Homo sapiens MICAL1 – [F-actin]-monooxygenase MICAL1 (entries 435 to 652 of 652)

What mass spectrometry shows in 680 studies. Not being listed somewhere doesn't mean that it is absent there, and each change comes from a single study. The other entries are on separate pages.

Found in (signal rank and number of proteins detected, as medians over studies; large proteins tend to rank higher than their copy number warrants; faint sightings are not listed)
* SaOS-2 cells: no. 4800 of 7000 (1 study)
* lymphoma cell lines: no. 5600 of 9100 (1 study)
* skin organoid epidermis: no. 4900 of 7100 (1 study)
* SW480 cells: no. 5400 of 8500 (3 studies, 3400 to 6000)
* A375 cells: no. 5500 of 8500 (2 studies)
* HEK293T cells: no. 5500 of 8500 (3 studies, 5500 to 5600)
* HaCaT cells: no. 5900 of 9000 (2 studies, 5700 to 6000)

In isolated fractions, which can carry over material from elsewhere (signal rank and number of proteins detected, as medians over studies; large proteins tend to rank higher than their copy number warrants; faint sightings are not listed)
* OMM2.5 cells, extracellular vesicles: no. 220 of 1600 (1 study)
* iPSC-derived cortical neurons, insoluble fraction: no. 340 of 3200 (1 study)
* fibroblasts, cytosol (Homo sapiens with Murine respirovirus): no. 600 of 5900 (1 study)
* fibroblasts, cytosol: no. 620 of 6100 (1 study)
* MOLM-14 cells, extracellular vesicles: no. 440 of 2800 (1 study)
* myoblasts, membranes: no. 470 of 3000 (1 study)
* neutrophils, cytosol: no. 440 of 1500 (1 study)
* Jurkat cells, extracellular vesicles: no. 830 of 4100 (2 studies, 400 to 1300)
* MRC-5 cells, membranes: no. 800 of 2800 (1 study)
* metastatic melanoma tissue, extracellular vesicles: no. 1200 of 6000 (1 study)
* plasma cells, cell surface: no. 940 of 3500 (1 study)
* foreskin fibroblasts, cytoplasm: no. 1300 of 5900 (1 study)
* rhabdomyosarcoma cells, membranes: no. 1200 of 4500 (1 study)
* engineered vascular tissue, ECM-enriched extract (guanidine): no. 1800 of 7800 (1 study)
* fibroblasts, organelles (Homo sapiens with Murine respirovirus): no. 1800 of 6700 (1 study)
* engineered vascular tissue, soluble extract: no. 2000 of 8100 (1 study)
* IMR-90 cells, insoluble fraction: no. 2000 of 7300 (1 study)
* fibroblasts, organelles: no. 1900 of 6700 (1 study)
* angular gyrus, sarkosyl-insoluble fraction: no. 2200 of 7500 (1 study)

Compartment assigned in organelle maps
* cytosol: HEK293 cells, SGBS preadipocytes, THP-1 cells, iNeurons

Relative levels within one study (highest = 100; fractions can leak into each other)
* haematopoietic and lymphoid cancer cell lines 100, skin cancer cell lines 89, kidney cancer cell lines 76, urinary tract cancer cells 61, down to bone cancer cell lines 23
* MDA-MB-157 cells 100, BT-20 cells 100, HCC1143 cells 88, CAL-51 cells 70, down to T47D cells 53
* BT-549 cells 100, SUM185PE cells 81, HCC1599 cells 65, MDA-MB-231 cells 65, down to MDA-MB-453 cells 35
* Kupffer cells 100, hepatic stellate cells 76, liver sinusoidal endothelial cells 42
* induced pluripotent stem cells 100, RKO cells 45, HT-29 cells 33
* foreskin fibroblasts 100, embryonic stem cells 68, embryoid bodies 54
* OCI-AML2 cells 100, THP-1 cells 78, OCI-AML3 cells 65, Mono-Mac-6 cells 41, down to HEL92.1.7 cells 1
* G-361 cells 100, SK-MEL-3 cells 40, RPMI-7951 cells 16, SK-MEL-1 cells 8, down to SH-4 cells 2
* COG-LL-402h cells 100, Kasumi-10 cells 87, SUP-B15 cells 86, COG-LL-355h cells 81, down to MOLT-4 cells 23
* COR-L24 cells 100, TT cells 43, SU.86.86 cells 2
* foreskin fibroblasts 100, embryonic stem cells 33
* RPE1 cells 100, HCT116 cells 25, HEK293T cells 12, U2OS cells 6
* SNU-387 cells 100, SNU-182 cells 86, HLF cells 76, HLE cells 60, down to HuH-6 cells 4
* PANC-1 cells 100, SW1990 cells 44, AsPC-1 cells 39, Panc 10.05 cells 8, down to MIA PaCa-2 cells 2
* Jurkat cells 100, GAMG cells 58, HepG2 cells 8, RKO cells 7, down to K562 cells 2
* SNU-387 cells 100, SNU-182 cells 87, HLF cells 76, HLE cells 61, down to Huh-6 cells 4
* NCI-H1975 cells culture medium 100, NCI-H23 cells culture medium 26
* astrocytes membranes 100, GIN31 cells membranes 77, GIN8 cells membranes 54, GIN28 cells membranes 34
* SK-OV-3 cells 100, IGROV1 cells 49, JHOC-5 cells 45, ES-2 cells 21
* NOMO-1 cells 100, K562 cells 12, MOLM-16 cells 9
* fractions of MDA-MB-231 cells: small extracellular vesicles 100, blebbisomes 35, motile vesicles 32, large extracellular vesicles 29

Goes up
* bleomycin (60 ug/mL, 72 h) vs DMSO control [human A549 lung adenocarcinoma cells]: 1.9-fold (n=5)
* doxycycline-induced EWSR1-FLI1 knockdown vs untreated [human A673 Ewing sarcoma cells with doxycycline-inducible EWSR1-FLI1 shRNA]: 1.9-fold (n=3)
* osteogenic induction for 14 days vs growth medium (day 0), mock control cells [human ASC/TERT1 adipose-derived mesenchymal stem cells carrying an empty vector]: 4.9-fold (n=3)
* osteogenic induction for 14 days vs growth medium (day 0), control shRNA cells [human ASC/TERT1 adipose-derived mesenchymal stem cells carrying a control shRNA vector]: 2.6-fold (n=3)
* triple-negative breast tumor vs matched adjacent non-tumor tissue [surgically resected breast tissue from patients with triple-negative breast cancer]: 1.5-fold (n=9)
* BT-549 triple-negative breast cancer cells vs non-tumorigenic MCF-10A cells [human BT-549 breast cancer cells vs human MCF-10A breast epithelial cells]: 6.2-fold (n=9)
* SARS-CoV-2 infection (24 h) vs mock [human Calu-3 cells]: 1.6-fold (n=3)
* hESC-macrophage engraftment vs no macrophages, day 3 [engineered cardiac microtissues from human embryonic stem cell-derived cardiomyocytes and fibroblasts]: 4.8-fold (n=7)
* doxycycline-induced EWSR1-ERG knockdown vs untreated [human CHLA-25 Ewing sarcoma cells with doxycycline-inducible EWSR1-ERG shRNA]: 1.6-fold (n=3)
* differentiated cells vs stem cells [differentiated epithelial cells of human colon organoids grown in vitro vs stem cells of human colon organoids grown in vitro]: 1.5-fold (n=3)
* doxycycline-induced EWSR1-ERG knockdown vs untreated [human EW-3 Ewing sarcoma cells with doxycycline-inducible EWSR1-ERG shRNA]: 2.3-fold (n=3)
* YRDC knockdown vs control knockdown, both in high threonine medium [human GSC456 glioblastoma stem cells]: 1.3-fold (n=4)
* gefitinib-resistant HCC827/GR vs parental HCC827 [human HCC827 lung adenocarcinoma cells]: 3.1-fold (n=3)
* KRAS G12D vs wild-type KRAS expression [human HEK293 Flp-In T-REx cells with tetracycline-induced KRAS-APEX2 fusion]: 1.5-fold (n=3)
* ATP5F1B knockout vs wild type [human HEK293 cells]: quantified only in ATP5F1B KO (n=3)
* chronic heat stress 39 °C for 4 days vs 37 °C, wild type [human HEK293T cells]: 1.6-fold (n=3)
* chronic heat stress 39 °C for 4 days vs 37 °C, Hsp90α knockout [human HEK293T cells]: 2.2-fold (n=3)
* chronic heat stress 39 °C for 4 days vs 37 °C, Hsp90β knockout [human HEK293T cells]: 3.3-fold (n=3)
* HNF4A DNA-binding domain deletion vs wild type, at day 16 [immature hepatocytes (day 16 of differentiation) derived from human embryonic stem cells]: 2-fold (n=4)
* venetoclax-azacitidine resistant subline vs parental [human HL-60 acute myeloid leukemia cells]: 2.2-fold (n=4)
* sodium butyrate (0.5 mM, 5 days) vs undifferentiated [human HL-60 clone 15 cells]: 1.8-fold (n=4)
* sodium butyrate plus IL-5 (5 days) vs undifferentiated [human HL-60 clone 15 cells]: 1.9-fold (n=4)
* ionizing radiation-induced senescence vs proliferating cells [human hTERT RPE-1 retinal pigment epithelial cells]: 1.6-fold (n=4)
* induced hepatocytes vs iPSCs, both control [induced hepatocytes differentiated from human iPSCs in culture vs human induced pluripotent stem cells]: 1.9-fold (n=5)
* Ngn2-induced neurons (18 days) vs hiPSCs [human hiPSC-derived Ngn2-induced neurons vs human hiPSCs]: 3.5-fold (n=2)
* differentiation time point 10 vs time point 1 [human iPSC-derived NGN2-induced glutamatergic neurons]: 2.7-fold (n=2)
* day 2 vs day 0 of neuronal differentiation [H9 human embryonic stem cells differentiating into induced neurons by NGN2 induction]: 2.7-fold (n=2)
* day 4 vs day 0 of neuronal differentiation [H9 human embryonic stem cells differentiating into induced neurons by NGN2 induction]: 2.7-fold (n=2)
* day 6 vs day 0 of neuronal differentiation [H9 human embryonic stem cells differentiating into induced neurons by NGN2 induction]: 2.7-fold (n=2)
* day 8 vs day 0 of neuronal differentiation [H9 human embryonic stem cells differentiating into induced neurons by NGN2 induction]: 3.4-fold (n=2); this study has 2 more such comparisons
* 9 days of differentiation vs undifferentiated iPSCs [human iPSC-derived NGN2-induced glial-free excitatory neurons (igNeurons) differentiated from iPSCs]: 1.9-fold (n=3)
* day 7 of neuronal induction vs undifferentiated iPSCs [human iPSC-derived cells carrying doxycycline-inducible NGN2, cultured feeder-free]: 8-fold (n=3)
* day 14 of neuronal induction vs undifferentiated iPSCs [human iPSC-derived cells carrying doxycycline-inducible NGN2, cultured feeder-free]: 5.5-fold (n=3)
* day 3 of neuronal differentiation vs undifferentiated iPSCs [human KOLF2.1J iPSCs differentiated into neurons in culture]: 4.8-fold (n=5)
* day 7 of neuronal differentiation vs undifferentiated iPSCs [human KOLF2.1J iPSCs differentiated into neurons in culture]: 7.1-fold (n=5)
* day 10 of neuronal differentiation vs undifferentiated iPSCs [human KOLF2.1J iPSCs differentiated into neurons in culture]: 5.8-fold (n=5)
* day 14 of neuronal differentiation vs undifferentiated iPSCs [human KOLF2.1J iPSCs differentiated into neurons in culture]: 4.1-fold (n=5); this study has 2 more such comparisons
* day 1 vs day 0 of doxycycline-induced NGN3 differentiation [human NGN3-inducible iPSC-derived neurons (NGN3m line) differentiated in culture]: 4.8-fold (n=3)
* day 3 vs day 0 of doxycycline-induced NGN3 differentiation [human NGN3-inducible iPSC-derived neurons (NGN3m line) differentiated in culture]: 15-fold (n=3)
* day 5 vs day 0 of doxycycline-induced NGN3 differentiation [human NGN3-inducible iPSC-derived neurons (NGN3m line) differentiated in culture]: 17-fold (n=3)
* apical-out suspension culture vs Matrigel culture, both in differentiation medium for 6 days [human jejunal enteroids derived from adult stem cells]: 1.5-fold (n=4)
* erdafitinib-resistant vs parental [human JMSU1 bladder cancer cells]: 1.7-fold (n=3)
* differentiation day 3 (72 h) vs proliferating myoblasts (day -1) [immortalized human KM155C25 skeletal muscle satellite cells]: 1.6-fold (n=3)
* differentiation day 4 (96 h) vs proliferating myoblasts (day -1) [immortalized human KM155C25 skeletal muscle satellite cells]: 1.8-fold (n=3)
* hepatocellular carcinoma tumor vs adjacent non-tumor tissue [liver tissue from patients with hepatocellular carcinoma]: 2.6-fold (n=124)
* 10 nM R1881 vs ethanol vehicle [human LNCaP cells grown in charcoal-stripped serum medium]: 6-fold (n=3)
* day 15 of differentiation vs day 0, wild type [human LUHMES cells differentiated towards neurons in culture]: 5.7-fold (n=3)
* TGF-β1 (10 days) vs untreated [human MCF10A cells]: 2.3-fold (n=2)
* long-term estrogen-deprived (LTED) vs parental, both serum-starved and unstimulated [human MCF7 breast cancer cells]: quantified only in LTED 0 min (n=3)
* long-term estrogen deprivation vs parental regular medium [human MCF7 breast cancer cells]: 5.1-fold (n=3)
* palbociclib (7 days) vs DMSO, in serum-containing medium [human MDA-MB-231 breast cancer cells]: 1.7-fold (n=2)
* palbociclib (7 days) vs DMSO, serum-free medium for the last 24 h [human MDA-MB-231 breast cancer cells]: 1.5-fold (n=3)
* PMA (96 h) vs untreated [human MO3.13 oligodendroglial cell line]: 1.8-fold (n=3)
* IGF1 supplementation vs none, day 3 of differentiation [primary human myotubes differentiated in culture from skeletal muscle myoblasts in serum-free medium]: 1.6-fold (n=4)
* IGF1 supplementation vs none, day 5 of differentiation [primary human myotubes differentiated in culture from skeletal muscle myoblasts in serum-free medium]: 1.5-fold (n=4)
* day 10 vs day 1 of differentiation, without IGF1 [primary human myotubes differentiated in culture from skeletal muscle myoblasts in serum-free medium]: 2.3-fold (n=4)
* day 10 vs day 1 of differentiation, with IGF1 [primary human myotubes differentiated in culture from skeletal muscle myoblasts in serum-free medium]: 2.2-fold (n=4)
* PC3 prostate cancer cells vs benign RWPE-1 cells, both in MEM [human PC3 prostate cancer cells vs human RWPE-1 benign prostate epithelial cells]: 2.3-fold (n=3)
* doxycycline-induced EWSR1-FLI1 knockdown vs untreated [human POE Ewing sarcoma cells with doxycycline-inducible EWSR1-FLI1 shRNA]: 2.1-fold (n=3)
* day 3 vs day 0 of neuronal induction, 2D culture [human ReNcell neural stem cells differentiated into neurons]: 1.6-fold (n=2)
* 10 µM TBBPA vs DMSO (8 days) [in vitro differentiated human SGBS adipocytes]: 1.5-fold (n=4)
* retinoic acid (7 days) vs vehicle [human SH-SY5Y neuroblastoma cells]: 1.6-fold (n=3)
* differentiated vs undifferentiated, wild type [human SH-SY5Y neuroblastoma cells]: 1.6-fold (n=3)
* FT671 vs DMSO, undifferentiated [human SH-SY5Y neuroblastoma cells]: 2.2-fold (n=3)
* 2 days after wounding vs 1 day after wounding [full-thickness skin biopsies from leg wounds of healthy older adults]: 1.4-fold (n=14)
* 500 nM decitabine vs untreated [human SKOV3-IP1 ovarian cancer cells]: 1.6-fold (n=3)
* periprosthetic joint infection vs non-infectious arthroplasty failure [sonicate fluid from arthroplasty components removed at revision surgery from people]: 3.3-fold (n=24)
* 4 days vs 0 min of differentiation [human pluripotent stem cells differentiating into cerebral organoids]: 1.5-fold (n=4)
* DOT1L inhibitor plus EZH2 inhibitor vs DMSO [human SU-DHL-6 diffuse large B cell lymphoma cells]: 1.5-fold (n=4)
* day 60 vs day 40 [intact dorsal forebrain-enriched telencephalic organoids grown from human H9 embryonic stem cells]: 1.3-fold (n=3)
* 1 nM R1881 for 14 h vs DMSO [human VCaP prostate cancer cells after 2 days in hormone-deprived medium]: 3.6-fold (n=3)
* 1 nM R1881 for 28 h vs DMSO [human VCaP prostate cancer cells after 2 days in hormone-deprived medium]: 11-fold (n=3)

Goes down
* riboflavin-deficient vs 1 µM riboflavin medium, 96 h [human A375 melanoma cells]: 3.3-fold (n=5)
* riboflavin-deficient vs 1 µM riboflavin medium, 144 h [human A375 melanoma cells]: 5.3-fold (n=5)
* term vs second trimester gestation [extracellular vesicles isolated from human amniotic fluid]: 4-fold (n=6)
* HIV-1 and SARS-CoV-2 co-infection vs mock [primary human brain astrocytes cultured from healthy cortical tissue]: 1.6-fold (n=3)
* EBV infection (2 days) vs uninfected [primary B cells isolated from human peripheral blood and cultured]: 1.4-fold (n=3)
* EBV infection (4 days) vs uninfected [primary B cells isolated from human peripheral blood and cultured]: 2-fold (n=3)
* EBV infection (7 days) vs uninfected [primary B cells isolated from human peripheral blood and cultured]: 1.8-fold (n=3)
* EBV infection (14 days) vs uninfected [primary B cells isolated from human peripheral blood and cultured]: 1.4-fold (n=3)
* ARDS vs healthy control [sorted CD14++CD16- classical blood monocytes of adults]: 2.3-fold (n=4)
* day 120 vs day 0 of differentiation [human cerebral organoids derived from stem cells]: 1.4-fold (n=4)
* rosiglitazone vs solvent control [adipocytes differentiated in culture from stromal vascular fraction cells of human subcutaneous adipose tissue]: 1.6-fold (n=7)
* 5 µM FRB56 vs untreated [patient-derived GNS166 glioma stem cells cultured as adherent neural stem cell cultures]: 1.6-fold (n=4)
* BRG1 knockout after 8 months vs early time point [human HCT116 colorectal cancer cells]: 1.7-fold (n=2)
* indisulam (24 h) vs DMSO [human HCT116 cells]: 1.6-fold (n=6)
* chronic heat stress 39 °C for 1 day vs 37 °C, wild type [human HEK293T cells]: 2.6-fold (n=3)
* HNF4A SUMO consensus motif mutant (K365R, D367A) vs wild type, at day 9 [hepatic progenitor cells (day 9 of differentiation) derived from human embryonic stem cells]: 1.7-fold (n=4)
* HCMV infection (72 h) vs mock, in wild-type cells [human HFF-1 foreskin fibroblasts]: 1.9-fold (n=4)
* HCMV infection (48 h) vs mock, in ZAP knockout cells [human HFF-1 foreskin fibroblasts]: 1.6-fold (n=4)
* HCMV infection (72 h) vs mock, in ZAP knockout cells [human HFF-1 foreskin fibroblasts]: 1.7-fold (n=4)
* narciclasine (24 h) vs DMSO [human HMC3 microglial cells]: 2.2-fold (n=3)
* Torin2 (24 h) vs DMSO [human HMC3 microglial cells]: 2.2-fold (n=3)
* iPSC 201B7 vs parental dermal fibroblasts [human induced pluripotent stem cells 201B7 vs human dermal fibroblasts HDF1388 in culture]: 2.7-fold (n=3)
* day 60 vs day 5 of maturation, wild type [human iPSC-derived cardiomyocytes]: quantified only in WT day 5 (n=3)
* day 17 of differentiation vs day 0 [human induced pluripotent stem cells differentiated into keratinocytes in culture]: 2.2-fold (n=5)
* day 7 of differentiation vs day 0 iPSCs [human Ff-I01 iPSCs differentiated into hepatocyte-like cells in 2D culture]: 1.7-fold (n=3)
* day 17 of differentiation vs day 0 iPSCs [human Ff-I01 iPSCs differentiated into hepatocyte-like cells in 2D culture]: 1.6-fold (n=2)
* chronic BRAF-inhibitor resistant vs parental, both DMSO-treated [human K029A melanoma cells]: 6.8-fold (n=3)
* imatinib-resistant ImR vs parental K562, both drug-free [human K562 chronic myeloid leukemia cells and their imatinib-resistant derivative ImR]: 1.3-fold (n=4)
* interferon gamma (M1 polarisation) vs M-CSF-only control [surface proteins of human monocyte-derived macrophages differentiated in culture from CD14+ blood monocytes]: 1.8-fold (n=2)
* interleukin-4 (M2a polarisation) vs M-CSF-only control [surface proteins of human monocyte-derived macrophages differentiated in culture from CD14+ blood monocytes]: 1.6-fold (n=2)
* M1 polarization (LPS + IFN-gamma) vs M2 polarization (IL-4 + IL-13) [in vitro polarized macrophages derived from blood monocytes of healthy donors]: 1.8-fold (n=3)
* radioresistant OE33R vs parental radiosensitive OE33P [human OE33 oesophageal adenocarcinoma cells]: 2.1-fold (n=4)
* day 59 duct-like organoids vs day 13 pancreatic progenitors [pancreatic cells differentiated in vitro from human embryonic stem cell line HUES8]: 2.3-fold (n=3)
* JNJ-64619178 plus indisulam (96 h) vs DMSO [human PSN1 pancreatic cancer cells]: 3.9-fold (n=8)
* day 18 vs day 0 of neuronal induction, 3D culture [human ReNcell neural stem cells differentiated into neurons]: 1.4-fold (n=2)
* rosiglitazone vs DMSO (8 days) [in vitro differentiated human SGBS adipocytes]: 1.9-fold (n=3)
* 10 µM TBBPS vs DMSO (8 days) [in vitro differentiated human SGBS adipocytes]: 1.7-fold (n=4)
* primary ciliary dyskinesia vs cystic fibrosis before therapy [sputum of adults and adolescents]: 1.5-fold (n=29)
* FB23-2 (8 µM, 24 h) vs DMSO [patient-derived SU-DIPGXIII diffuse midline glioma cells]: 1.6-fold (n=3)
* chronic vs acute stimulation at day 8 [in vitro stimulated primary human T cells]: 2.1-fold (n=3)
* PMA-differentiated M0 macrophages vs undifferentiated THP-1 monocytes [PMA-differentiated human THP-1 macrophages vs human THP-1 cells]: 4.3-fold (n=3)
* temozolomide for 21 days vs untreated [human U251 glioblastoma cells under continuous temozolomide treatment]: 1.5-fold (n=5)

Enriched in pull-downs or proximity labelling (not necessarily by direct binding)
* EV RNA-tagged pull-down vs control, 1 h co-incubation [RNA-binding protein pull-downs from human Jurkat T cells co-incubated with EVs from RBE cells]: 2-fold (n=3)
* EV RNA-tagged pull-down vs control, 3 h co-incubation [RNA-binding protein pull-downs from human Jurkat T cells co-incubated with EVs from RBE cells]: 3.7-fold (n=3)
* STAT1-TurboID vs TurboID-GFP, both with IFN-α2 for 20 min [streptavidin pull-downs of biotinylated proteins from human MRC-5/hTERT lung fibroblasts expressing TurboID fusions]: quantified only in STAT1 20 min (n=3)

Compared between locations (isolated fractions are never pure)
* embryonal carcinoma cells vs foreskin fibroblasts [Homo sapiens]: quantified only in Fibroblasts (n=3)
* immune-enriched vs tumor-enriched cellular neighborhood [archival FFPE triple-negative breast cancer tissue, laser-microdissected cellular neighborhoods]: 9.2-fold higher (n=4)
* nucleus vs cytosol, resting cells [Homo sapiens CD4+ T cells]: 3.6-fold lower (n=3)
* membrane/organelle fraction vs cytosol, resting cells [Homo sapiens CD4+ T cells]: 3-fold lower (n=3)
* isolated cerebral vessels vs bulk cortical tissue [cortical brain tissue of healthy adult humans]: 2.4-fold higher (n=4)
* embryonic stem cells vs foreskin fibroblasts [Homo sapiens]: 2.8-fold lower (n=3)
* fibroblasts vs iPSCs [Homo sapiens]: 1.6-fold higher (n=3)
* foreskin fibroblasts vs H9 embryonic stem cells [Homo sapiens]: 1.3-fold higher (n=3)
* foreskin fibroblasts vs HS980 embryonic stem cells [Homo sapiens]: 1.5-fold higher (n=3)
* hepatic stellate cells vs hepatocytes [Homo sapiens]: quantified only in Stellate cells (n=3)
* HLE cells vs PH5CH hepatocytes [Homo sapiens]: 2.2-fold higher (n=3)
* HT-29 cells vs iPSCs [Homo sapiens]: 3.1-fold lower (n=3)
* hiPS cells vs HEK293 cells, both carrying inducible KRAB-dCas9 [Homo sapiens]: 25-fold higher (n=3)
* MoVes vs small EVs [extracellular vesicles from human MDA-MB-231 breast cancer cells]: 3-fold lower (n=3)
* nucleus vs cytosol [human neural stem cells]: 1.6-fold lower (n=4)
* islets vs exocrine tissue, non-pregnant [Homo sapiens]: 2-fold higher (n=6)
* RKO cells vs iPSCs [Homo sapiens]: 2.2-fold lower (n=3)
* skull vs vertebra [Homo sapiens]: 1.6-fold lower (n=15)

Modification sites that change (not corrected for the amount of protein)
* S1057 phosphorylation (Q8TDZ2): CRP-XL (10 µg/ml, 5 min) vs resting [washed blood platelets from healthy adult volunteers]: 3.5-fold higher (n=5)
* S1057 phosphorylation (Q8TDZ2): 10% serum (10 min) vs untreated [human HaCaT cells]: 12-fold higher (n=4)
* S1057 phosphorylation (Q8TDZ2): 10% serum (10 min) vs untreated [human ML-1 cells]: 1.6-fold higher (n=4)
* S1057 phosphorylation (Q8TDZ2): DYRK1B-SFB overexpression (doxycycline, 36 h) vs DYRK1B control line [human RPE1 epithelial cells]: 3.8-fold higher (n=2)
* S613 phosphorylation (Q8TDZ2): 2 µM rosiglitazone vs solvent control [differentiated human SGBS adipocytes at day 12]: 2.4-fold lower (n=4)
* S617 phosphorylation (Q8TDZ2): 30 min anti-IgM stimulation vs unstimulated, both with DMSO solvent [human BL-2 Burkitt lymphoma cells]: 1.9-fold higher (n=2)
* S617 phosphorylation (Q8TDZ2): 2 µM rosiglitazone vs solvent control [differentiated human SGBS adipocytes at day 12]: 3.4-fold lower (n=4)
* S617 phosphorylation (Q8TDZ2): SCF (8 min) vs untreated [human skin-derived mast cells cultured from skin]: 3.3-fold higher (n=3)
* S617 phosphorylation (Q8TDZ2): SCF (30 min) vs untreated [human skin-derived mast cells cultured from skin]: 10-fold higher (n=3)
* S617 phosphorylation (Q8TDZ2): SCF (8 min) vs untreated [human skin-derived mast cells cultured from foreskin tissue]: 5.2-fold higher (n=3)
* S617 phosphorylation (Q8TDZ2): SCF (30 min) vs untreated [human skin-derived mast cells cultured from foreskin tissue]: 10-fold higher (n=3)
* S617 phosphorylation (Q8TDZ2): 4 days vs 0 min of differentiation [human pluripotent stem cells differentiating into cerebral organoids]: 1.5-fold higher (n=4)
* S617 phosphorylation (Q8TDZ2): 8 days vs 0 min of differentiation [human pluripotent stem cells differentiating into cerebral organoids]: 1.7-fold higher (n=4)
* S617 phosphorylation (Q8TDZ2): lipid-tethered Siglec-9 glycopolypeptide vs vehicle, both with LPS for 5 min [CMAS knockout THP-1 macrophages stimulated with LPS]: 1.4-fold higher (n=3)
* S625 phosphorylation (Q8TDZ2): 10% serum (10 min) vs untreated [human cardiac myocytes (HCM) in culture]: 2.1-fold higher (n=4)
* S810 phosphorylation (Q8TDZ2): MRTX1257 (24 h) vs DMSO [human MIA PaCa-2 pancreatic cancer cells]: 1.8-fold higher (n=4)
* S810 phosphorylation (Q8TDZ2): kinase-dead DYRK1A(K188R)-SFB vs wild-type DYRK1A-SFB overexpression [human RPE-1 retinal pigment epithelial cells]: 16-fold lower (n=4)
* S810 phosphorylation (Q8TDZ2): lipid-tethered Siglec-9 glycopolypeptide vs vehicle, both with LPS for 5 min [CMAS knockout THP-1 macrophages stimulated with LPS]: 1.5-fold lower (n=3)
* S818 phosphorylation (Q8TDZ2): 30 min anti-IgM stimulation vs unstimulated, both with DMSO solvent [human BL-2 Burkitt lymphoma cells]: 2.2-fold higher (n=2)
* S818 phosphorylation (Q8TDZ2): CRP-XL (10 µg/ml, 5 min) vs resting [washed blood platelets from healthy adult volunteers]: 4.5-fold higher (n=5)
* S818 phosphorylation (Q8TDZ2): 10% serum (10 min) vs untreated [human cardiac myocytes (HCM) in culture]: 3.6-fold higher (n=4)
* S818 phosphorylation (Q8TDZ2): 10% serum (10 min) vs untreated [human ML-1 cells]: 640-fold higher (n=4)
* S858 phosphorylation (Q8TDZ2): 10% serum (10 min) vs untreated [human BT-474 cells]: 1.6-fold higher (n=4)
* S858 phosphorylation (Q8TDZ2): 10% serum (10 min) vs untreated [human cardiac myocytes (HCM) in culture]: 4-fold higher (n=4)
* S858 phosphorylation (Q8TDZ2): 10% serum (10 min) vs untreated [human DLD-1 cells]: 2.5-fold higher (n=4)
* S858 phosphorylation (Q8TDZ2): 10% serum (10 min) vs untreated [human HepG2 cells]: 2-fold higher (n=4)
* S858 phosphorylation (Q8TDZ2): 10% serum (10 min) vs untreated [human ML-1 cells]: 2.2-fold higher (n=4)
* S858 phosphorylation (Q8TDZ2): SCF (8 min) vs untreated [human skin-derived mast cells cultured from skin]: quantified only in SCF 8 min (n=3)
* S872 and/or S876 phosphorylation (Q8TDZ2): 2 µM rosiglitazone vs solvent control [differentiated human SGBS adipocytes at day 12]: 1.6-fold lower (n=4)
* S875 phosphorylation (Q8TDZ2): CT45 siRNA vs control siRNA, carboplatin [human 59M ovarian cancer cells]: quantified only in siCtrl carboplatin (n=4)
* S875 and/or S876 phosphorylation (Q8TDZ2): okadaic acid vs untreated [human retinal pigment epithelial cells]: 1.6-fold lower (n=3)
* S887 phosphorylation (Q8TDZ2): CRP-XL (10 µg/ml, 5 min) vs resting [washed blood platelets from healthy adult volunteers]: 1.4-fold lower (n=5)
* S960 phosphorylation (Q8TDZ2): 4 days vs 0 min of differentiation [human pluripotent stem cells differentiating into cerebral organoids]: 2.5-fold higher (n=4)
* S960 phosphorylation (Q8TDZ2): 8 days vs 0 min of differentiation [human pluripotent stem cells differentiating into cerebral organoids]: 1.8-fold higher (n=4)
* T822 phosphorylation (Q8TDZ2): CRP-XL (10 µg/ml, 5 min) vs resting [washed blood platelets from healthy adult volunteers]: 3.1-fold higher (n=5)